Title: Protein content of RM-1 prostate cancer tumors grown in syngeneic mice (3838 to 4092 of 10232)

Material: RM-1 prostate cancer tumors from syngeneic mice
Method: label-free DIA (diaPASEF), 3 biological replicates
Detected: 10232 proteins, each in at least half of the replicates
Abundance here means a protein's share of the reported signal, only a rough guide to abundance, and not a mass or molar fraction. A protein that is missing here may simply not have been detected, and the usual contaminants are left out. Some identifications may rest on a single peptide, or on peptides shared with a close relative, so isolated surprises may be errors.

Transcription factor MafG (Mafg): 26 ppm; Engulfment and cell motility protein 1 (Elmo1): 26 ppm; Ephrin type-A receptor 7 (Epha7): 26 ppm; Plexin-A1 (Plxna1): 26 ppm; Migration and invasion enhancer 1 (Mien1): 26 ppm; von Hippel-Lindau disease tumor suppressor (Vhl): 26 ppm; Protein HGH1 homolog (Hgh1): 26 ppm; Metallothionein-1 (Mt1): 26 ppm; Aldehyde dehydrogenase family 3 member B1 (Aldh3b1): 26 ppm; Mitochondrial fission factor (Mff): 26 ppm; EH domain-binding protein 1-like protein 1 (Ehbp1l1): 26 ppm; Pseudouridylate synthase 7 homolog (Pus7): 26 ppm; Chromodomain-helicase-DNA-binding protein 2 (Chd2): 26 ppm; TBC1 domain family member 9B (Tbc1d9b): 26 ppm; SR-related and CTD-associated factor 4 (Scaf4): 26 ppm.
Glycerol kinase (Gk): 26 ppm; Lys-63-specific deubiquitinase BRCC36 (Brcc3): 26 ppm; Acylamino-acid-releasing enzyme (Apeh): 26 ppm; NAD kinase 2, mitochondrial (Nadk2): 26 ppm; DDB1- and CUL4-associated factor 7 (Dcaf7): 26 ppm; Small ubiquitin-related modifier 3 (Sumo3): 26 ppm; NudC domain-containing protein 3 (Nudcd3): 26 ppm; Molybdate-anion transporter (Mfsd5): 26 ppm; Complement component C8 alpha chain (C8a): 26 ppm; Mediator of RNA polymerase II transcription subunit 1 (Med1): 26 ppm; Signal recognition particle 19 kDa protein (Srp19): 26 ppm; Protein arginine N-methyltransferase 3 (Prmt3): 26 ppm; ARF GTPase-activating protein GIT2 (Git2): 26 ppm; Serine/threonine-protein kinase N1 (Pkn1): 26 ppm; NAD-dependent protein deacetylase sirtuin-2 (Sirt2): 26 ppm.
Protein transport protein Sec16A (Sec16a): 26 ppm; Proton-coupled zinc antiporter SLC30A9, mitochondrial (Slc30a9): 26 ppm; L-amino-acid oxidase (Il4i1): 26 ppm, found in 2 of 3; Translational activator of cytochrome c oxidase 1 (Taco1): 26 ppm; Pterin-4-alpha-carbinolamine dehydratase 2 (Pcbd2): 26 ppm; Glutathione S-transferase A3 (Gsta3): 26 ppm; Calcium/calmodulin-dependent protein kinase type 1 (Camk1): 26 ppm; Lysosomal-associated transmembrane protein 4A (Laptm4a): 26 ppm; Synaptosomal-associated protein 29 (Snap29): 26 ppm; Activating signal cointegrator 1 complex subunit 3 (Ascc3): 26 ppm; Axin interactor, dorsalization-associated protein (Aida): 26 ppm; Spindlin-1 (Spin1): 26 ppm; Endophilin-B2 (Sh3glb2): 26 ppm; General transcription factor 3C polypeptide 5 (Gtf3c5): 26 ppm; Reticulocalbin-3 (Rcn3): 26 ppm.
BET1 homolog (Bet1): 26 ppm; Solute carrier family 12 member 9 (Slc12a9): 26 ppm; E3 ubiquitin-protein ligase TRIM56 (Trim56): 26 ppm; Amyloid beta precursor like protein 2 (Aplp2): 26 ppm; Nuclear receptor corepressor 1 (Ncor1): 26 ppm; Trafficking protein particle complex subunit 1 (Trappc1): 26 ppm; Cyclin-dependent kinase 4 inhibitor C (Cdkn2c): 26 ppm; Protein ZNRD2 (Znrd2): 26 ppm; Myeloid differentiation primary response protein MyD88 (Myd88): 26 ppm; RWD domain-containing protein 4 (Rwdd4): 26 ppm; TBC1 domain family member 1 (Tbc1d1): 26 ppm; WASH complex subunit 2 (Washc2): 26 ppm; Afadin (Afdn): 26 ppm; Aquaporin-1 (Aqp1): 26 ppm; Tensin-2 (Tns2): 26 ppm.
Thyroid hormone receptor beta (Thrb): 26 ppm; Zinc finger Ran-binding domain-containing protein 2 (Zranb2): 26 ppm; Guanylate-binding protein 6 (Gbp6): 26 ppm; Zinc transporter ZIP1 (Slc39a1): 26 ppm; TBC1 domain family member 13 (Tbc1d13): 26 ppm; E3 ubiquitin-protein ligase ZNRF3 (Znrf3): 26 ppm; Phosphatidylinositol 4-phosphate 5-kinase type-1 alpha (Pip5k1a): 26 ppm; Mitochondrial import inner membrane translocase subunit TIM14 (Dnajc19): 26 ppm; Bis(5'-adenosyl)-triphosphatase enpp4 (Enpp4): 26 ppm; Ig heavy chain V region AC38 205.12 (P06330): 26 ppm; DDB1- and CUL4-associated factor 1 (Dcaf1): 26 ppm; Integrin alpha-IIb (Itga2b): 26 ppm; Argininosuccinate synthase (Ass1): 26 ppm; ADP-ribosylation factor-like protein 6-interacting protein 6 (Arl6ip6): 26 ppm; CCR4-NOT transcription complex subunit 3 (Cnot3): 26 ppm.
EKC/KEOPS complex subunit Lage3 (Lage3): 26 ppm; Ribosomal protein eL22-like 1 (Rpl22l1): 26 ppm; Mediator of RNA polymerase II transcription subunit 14 (Med14): 25 ppm; Soluble calcium-activated nucleotidase 1 (Cant1): 25 ppm; Piezo-type mechanosensitive ion channel component 1 (Piezo1): 25 ppm; Aurora kinase B (Aurkb): 25 ppm; Cyclin-dependent kinase 6 (Cdk6): 25 ppm; Ubiquitin-like-conjugating enzyme ATG3 (Atg3): 25 ppm; TBC1 domain family member 5 (Tbc1d5): 25 ppm; General transcription factor IIH subunit 4 (Gtf2h4): 25 ppm; Cyclin-L1 (Ccnl1): 25 ppm; Anamorsin (Ciapin1): 25 ppm; H-2 class II histocompatibility antigen gamma chain (Cd74): 25 ppm; Negative elongation factor D (Nelfcd): 25 ppm; Tektin-4 (Tekt4): 25 ppm.
F-box/LRR-repeat protein 20 (Fbxl20): 25 ppm; Probable ATP-dependent RNA helicase DDX49 (Ddx49): 25 ppm; Eukaryotic translation initiation factor 4E type 2 (Eif4e2): 25 ppm; Protein VAC14 homolog (Vac14): 25 ppm; Protein bicaudal D homolog 2 (Bicd2): 25 ppm; Anillin (Anln): 25 ppm; tRNA (guanine-N(7)-)-methyltransferase non-catalytic subunit WDR4 (Wdr4): 25 ppm; Glomulin (Glmn): 25 ppm; Oxidation resistance protein 1 (Oxr1): 25 ppm; Beta-1,4-galactosyltransferase 5 (B4galt5): 25 ppm; Alpha-aminoadipic semialdehyde dehydrogenase (Aldh7a1): 25 ppm; Splicing regulator SDE2 (Sde2): 25 ppm; Zinc finger TRAF-type-containing protein 1 (Zftraf1): 25 ppm; tRNA (guanine(27)-N(2))-dimethyltransferase (Trmt1l): 25 ppm; tRNA (guanine(26)-N(2))-dimethyltransferase (Trmt1): 25 ppm.
Platelet-derived growth factor receptor beta (Pdgfrb): 25 ppm; 3-hydroxyisobutyryl-CoA hydrolase, mitochondrial (Hibch): 25 ppm; Deoxyhypusine hydroxylase (Dohh): 25 ppm; CCR4-NOT transcription complex subunit 9 (Cnot9): 25 ppm; Leucine-rich repeat and calponin homology domain-containing protein 4 (Lrch4): 25 ppm; Anaphase-promoting complex subunit 7 (Anapc7): 25 ppm; Decorin (Dcn): 25 ppm; Atlastin-2 (Atl2): 25 ppm; Ras-related protein Rab-24 (Rab24): 25 ppm; Ubiquitin-like protein 3 (Ubl3): 25 ppm; Transmembrane protein 230 (Tmem230): 25 ppm; Protein tyrosine phosphatase type IVA 2 (Ptp4a2): 25 ppm; HEAT repeat-containing protein 6 (Heatr6): 25 ppm; COP9 signalosome complex subunit 7b (Cops7b): 25 ppm; Serine/threonine-protein kinase MRCK alpha (Cdc42bpa): 25 ppm.
Protein prune homolog 2 (Prune2): 25 ppm; Pleckstrin homology domain-containing family A member 2 (Plekha2): 25 ppm; MICAL-like protein 2 (Micall2): 25 ppm; Heat shock protein beta-1 (Hspb1): 25 ppm; Large neutral amino acids transporter small subunit 1 (Slc7a5): 25 ppm; Bifunctional heparan sulfate N-deacetylase/N-sulfotransferase 1 (Ndst1): 25 ppm; DNA-directed RNA polymerase I subunit RPA2 (Polr1b): 25 ppm; U3 small nucleolar RNA-associated protein 25 homolog (Utp25): 25 ppm; Transcription factor Sp1 (Sp1): 25 ppm; Acireductone dioxygenase (Adi1): 25 ppm; DNA polymerase epsilon subunit 3 (Pole3): 25 ppm; Serine/threonine-protein phosphatase 2A 56 kDa regulatory subunit gamma isoform (Ppp2r5c): 25 ppm; DET1- and DDB1-associated protein 1 (Dda1): 25 ppm; Sarcoplasmic/endoplasmic reticulum calcium ATPase regulator ARLN (Arln): 25 ppm; BRCA2 and CDKN1A-interacting protein (Bccip): 25 ppm.
Secernin-2 (Scrn2): 25 ppm; R3H domain-containing protein 2 (R3hdm2): 25 ppm; Deoxyribonuclease-1-like 1 (Dnase1l1): 25 ppm; Protein mono-ADP-ribosyltransferase PARP14 (Parp14): 25 ppm; Carbonic anhydrase 1 (Ca1): 25 ppm; E3 ubiquitin-protein ligase MARCHF11 (Marchf11): 25 ppm, found in 2 of 3; tRNA pseudouridine synthase Pus10 (Pus10): 25 ppm; LIM domain-containing protein 1 (Limd1): 25 ppm; Casein kinase I isoform gamma-3 (Csnk1g3): 25 ppm; 5-formyltetrahydrofolate cyclo-ligase (Mthfs): 25 ppm; Exocyst complex component 7 (Exoc7): 25 ppm; Biotinidase (Btd): 25 ppm; Ceramide transfer protein (Cert1): 25 ppm; Ectonucleoside triphosphate diphosphohydrolase 1 (Entpd1): 25 ppm; E3 ubiquitin-protein ligase MARCHF5 (Marchf5): 25 ppm.
Vacuolar protein sorting-associated protein 51 homolog (Vps51): 25 ppm; 5'-AMP-activated protein kinase subunit beta-2 (Prkab2): 25 ppm; 5'-3' exonuclease PLD4 (Pld4): 25 ppm; 5'-nucleotidase (Nt5e): 25 ppm; STARD3 N-terminal-like protein (Stard3nl): 25 ppm; Valine--tRNA ligase, mitochondrial (Vars2): 25 ppm; Sarcolemmal membrane-associated protein (Slmap): 25 ppm; TBC1 domain family member 22A (Tbc1d22a): 24 ppm; Adrenodoxin, mitochondrial (Fdx1): 24 ppm; RNA polymerase-associated protein LEO1 (Leo1): 24 ppm; Signal transducer and activator of transcription 2 (Stat2): 24 ppm; Glial fibrillary acidic protein (Gfap): 24 ppm; Transcription factor JunD (Jund): 24 ppm; DCC-interacting protein 13-alpha (Appl1): 24 ppm; Probable phospholipid-transporting ATPase IIB (Atp9b): 24 ppm.
Mitochondrial chaperone BCS1 (Bcs1l): 24 ppm; Serine/threonine-protein kinase TAO1 (Taok1): 24 ppm; Pleckstrin homology domain-containing family F member 1 (Plekhf1): 24 ppm; Dual specificity mitogen-activated protein kinase kinase 2 (Map2k2): 24 ppm; Glycosyltransferase 8 domain-containing protein 2 (Glt8d2): 24 ppm; WASH complex subunit 4 (Washc4): 24 ppm; Neutrophil cytosol factor 2 (Ncf2): 24 ppm; Glycogen synthase kinase-3 alpha (Gsk3a): 24 ppm; Heat shock factor-binding protein 1 (Hsbp1): 24 ppm; COMM domain-containing protein 4 (Commd4): 24 ppm; ATP-binding cassette sub-family B member 10, mitochondrial (Abcb10): 24 ppm; Ribonuclease P protein subunit p20 (Pop7): 24 ppm; 3-phosphoinositide-dependent protein kinase 1 (Pdpk1): 24 ppm; PSME3-interacting protein (Psme3ip1): 24 ppm; Negative elongation factor E (Nelfe): 24 ppm.
Prenylated Rab acceptor protein 1 (Rabac1): 24 ppm; NAD kinase (Nadk): 24 ppm; Coiled-coil and C2 domain-containing protein 1B (Cc2d1b): 24 ppm; E3 ubiquitin-protein transferase MAEA (Maea): 24 ppm; Vesicle transport protein GOT1B (Golt1b): 24 ppm; Paternally-expressed gene 3 protein (Peg3): 24 ppm; Actin filament-associated protein 1 (Afap1): 24 ppm; Peptidyl-prolyl cis-trans isomerase-like 3 (Ppil3): 24 ppm; NTF2-related export protein 1 (Nxt1): 24 ppm; Hemoglobin subunit epsilon-Y2 (Hbb-y): 24 ppm; Uncharacterized protein FLJ45252 homolog (Q6PIU9): 24 ppm; B-cell lymphoma/leukemia 10 (Bcl10): 24 ppm; Dehydrogenase/reductase SDR family member 13 (Dhrs13): 24 ppm; DNA-directed RNA polymerase I subunit RPA34 (Polr1g): 24 ppm; Coiled-coil domain-containing protein 134 (Ccdc134): 24 ppm.
RNA-binding protein 7 (Rbm7): 24 ppm; CWF19-like protein 1 (Cwf19l1): 24 ppm; Stabilin-1 (Stab1): 24 ppm; Protein KRI1 homolog (Kri1): 24 ppm; Probable leucine--tRNA ligase, mitochondrial (Lars2): 24 ppm; Actin-related protein 10 (Actr10): 24 ppm; RNA-binding motif, single-stranded-interacting protein 2 (Rbms2): 24 ppm; Serine/threonine-protein phosphatase 4 regulatory subunit 3B (Ppp4r3b): 24 ppm; Neutrophil elastase (Elane): 24 ppm; Dol-P-Man:Man(7)GlcNAc(2)-PP-Dol alpha-1,6-mannosyltransferase (Alg12): 24 ppm; Plasminogen activator inhibitor 2, macrophage (Serpinb2): 24 ppm; BMP-2-inducible protein kinase (Bmp2k): 24 ppm; Lymphokine-activated killer T-cell-originated protein kinase (Pbk): 24 ppm; Liprin-beta-2 (Ppfibp2): 24 ppm; Nucleotide-binding oligomerization domain-containing protein 2 (Nod2): 24 ppm.
Endoglin (Eng): 24 ppm; N(G),N(G)-dimethylarginine dimethylaminohydrolase 1 (Ddah1): 24 ppm; Sphingolipid delta(4)-desaturase DES1 (Degs1): 24 ppm; Cyclin-T1 (Ccnt1): 24 ppm; COMM domain-containing protein 8 (Commd8): 24 ppm; Mitochondrial inner membrane m-AAA protease component paraplegin (Spg7): 24 ppm; Oxysterol-binding protein-related protein 8 (Osbpl8): 24 ppm; Transforming acidic coiled-coil-containing protein 1 (Tacc1): 24 ppm; Vacuolar protein sorting-associated protein 18 homolog (Vps18): 24 ppm; Sin3 histone deacetylase corepressor complex component SDS3 (Suds3): 24 ppm; Nuclear receptor corepressor 2 (Ncor2): 24 ppm; Rho guanine nucleotide exchange factor 12 (Arhgef12): 24 ppm; Large ribosomal subunit protein mL55 (Mrpl55): 24 ppm; Lysosomal cobalamin transport escort protein LMBD1 (Lmbrd1): 24 ppm; Ubiquitin-conjugating enzyme E2 G1 (Ube2g1): 24 ppm.
Diablo IAP-binding mitochondrial protein (Diablo): 24 ppm; Ubiquitin carboxyl-terminal hydrolase 15 (Usp15): 24 ppm; Geranylgeranyl transferase type-2 subunit beta (Rabggtb): 24 ppm; Transmembrane protein 9B (Tmem9b): 24 ppm; 2',3'-cyclic-nucleotide 3'-phosphodiesterase (Cnp): 24 ppm; Ribonuclease P protein subunit p29 (Pop4): 24 ppm; 28S rRNA (uridine-N(3))-methyltransferase (Spout1): 24 ppm; Uridine-cytidine kinase-like 1 (Uckl1): 24 ppm; Protein diaphanous homolog 2 (Diaph2): 24 ppm; Tetratricopeptide repeat protein 27 (Ttc27): 24 ppm; ADP-ribose pyrophosphatase, mitochondrial (Nudt9): 24 ppm; MARCKS-related protein (Marcksl1): 23 ppm; Induced myeloid leukemia cell differentiation protein Mcl-1 homolog (Mcl1): 23 ppm; E3 SUMO-protein ligase PIAS2 (Pias2): 23 ppm; Squalene monooxygenase (Sqle): 23 ppm.
Rho GTPase-activating protein 6 (Arhgap6): 23 ppm; Neutrophil gelatinase-associated lipocalin (Lcn2): 23 ppm; Tubulin-specific chaperone cofactor E-like protein (Tbcel): 23 ppm; Lysine-specific demethylase PHF2 (Phf2): 23 ppm; Histone-lysine N-methyltransferase SETD1A (Setd1a): 23 ppm; Rho GTPase-activating protein 29 (Arhgap29): 23 ppm; Store-operated calcium entry-associated regulatory factor (Saraf): 23 ppm; TERF1-interacting nuclear factor 2 (Tinf2): 23 ppm; Death-inducer obliterator 1 (Dido1): 23 ppm; Ubiquitin carboxyl-terminal hydrolase 24 (Usp24): 23 ppm; Queuine tRNA-ribosyltransferase accessory subunit 2 (Qtrt2): 23 ppm; Tumor protein p63-regulated gene 1-like protein (Tprg1l): 23 ppm; Uncharacterized protein C1orf198 homolog (Q8C3W1): 23 ppm; Apolipoprotein C-I (Apoc1): 23 ppm; Glyceraldehyde-3-phosphate dehydrogenase, testis-specific (Gapdhs): 23 ppm.